# DCTN2, Dynactin subunit 2, Bos taurus

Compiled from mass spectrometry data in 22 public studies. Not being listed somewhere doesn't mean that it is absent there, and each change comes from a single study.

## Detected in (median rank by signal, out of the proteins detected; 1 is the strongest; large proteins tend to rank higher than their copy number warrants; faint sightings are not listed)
testis; no. 220 of 4400 (1 study)
8-12 cell embryo; no. 150 of 1600 (1 study)
granulosa cells; no. 260 of 4100 (1 study)
4-6 cell embryo; no. 180 of 1600 (1 study)
MDBK cells; no. 360 of 3100 (1 study)
MDBK cells (Bos taurus with Caprine alphaherpesvirus 1); no. 370 of 3100 (1 study)
anterior pituitary; no. 530 of 3800 (1 study)
arcuate nucleus; no. 600 of 4300 (1 study)
corpus luteum; no. 380 of 1700 (1 study)
cerebral cortex; no. 340 of 1200 (1 study)
rumen epithelium; no. 580 of 3000 (1 study)
embryo; no. 460 of 1700 (1 study)
skeletal muscle; no. 400 of 940 (1 study)
blastocyst; no. 600 of 2000 (1 study)
endometrial epithelial cells; no. 560 of 1700 (1 study)
kidney; no. 1100 of 5200 (1 study)
milk somatic cells; no. 670 of 1500 (1 study)
sperm; no. 1300 of 2100 (2 studies, 900 to 1600)
submandibular gland; no. 1500 of 3100 (1 study)
cumulus cells; no. 1500 of 2100 (1 study)

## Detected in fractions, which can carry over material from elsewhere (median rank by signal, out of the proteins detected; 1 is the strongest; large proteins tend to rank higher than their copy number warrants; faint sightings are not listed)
ovarian medulla, decellularized extracellular matrix; no. 160 of 2200 (1 study)
oviduct, decellularized extracellular matrix; no. 210 of 2500 (1 study)
endometrium, decellularized extracellular matrix; no. 190 of 1900 (1 study)
ovarian cortex, decellularized extracellular matrix; no. 190 of 1900 (1 study)
fetal bovine serum, small extracellular vesicles; no. 170 of 800 (1 study)
rod outer segments, membranes; no. 700 of 2900 (1 study)
heart, mitochondria; no. 1000 of 3500 (1 study)

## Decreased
corpus luteum of German Fleckvieh dairy cows; estrous cycle day >18 vs day 13-17 (regression): 1.6x (n=8)